== LARP1 (La ribonucleoprotein 1, translational regulator), Sus scrofa ==

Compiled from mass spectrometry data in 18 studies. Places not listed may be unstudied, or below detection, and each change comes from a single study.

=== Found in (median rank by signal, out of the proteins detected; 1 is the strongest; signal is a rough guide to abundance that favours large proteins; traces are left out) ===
  pancreas | rank 800 of 6500 (2 studies, 380 to 1200)
  pancreatic ductal organoids | rank 1200 of 8300 (1 study)
  IPEC-J2 cells | rank 650 of 2000 (1 study)
  pituitary gland | rank 1200 of 6400 (1 study)
  IPEC-J2 cells (Sus scrofa with Salmonella enterica) | rank 680 of 2100 (1 study)
  liver | rank 1200 of 5600 (1 study)
  anterior pituitary cells | rank 1500 of 6400 (1 study)
  cerebral cortex | rank 1300 of 4600 (1 study)
  granulosa cells | rank 1200 of 3700 (2 studies)
  stomach fundus | rank 970 of 2400 (1 study)
  caudate nucleus | rank 1500 of 5100 (1 study)
  peripheral blood mononuclear cells | rank 1300 of 2800 (1 study)
  right ventricle | rank 1800 of 5000 (1 study)
  left atrium | rank 1900 of 5200 (1 study)
  left ventricle | rank 1900 of 5000 (1 study)
  right atrium | rank 2000 of 5200 (1 study)
  jejunum | rank 1600 of 3500 (1 study)
  breast | rank 1400 of 2200 (1 study)
  duodenum | rank 1800 of 3500 (1 study)
  proximal colon | rank 1900 of 3500 (1 study)
  lung | rank 2200 of 4600 (1 study)
  longissimus dorsi muscle | rank 2400 of 5100 (1 study)
  endometrium | rank 2500 of 5100 (1 study)
  ileum | rank 2100 of 3300 (1 study)
  lung | rank 3200 of 6100 (1 study)
  cecum | rank 2400 of 3500 (1 study)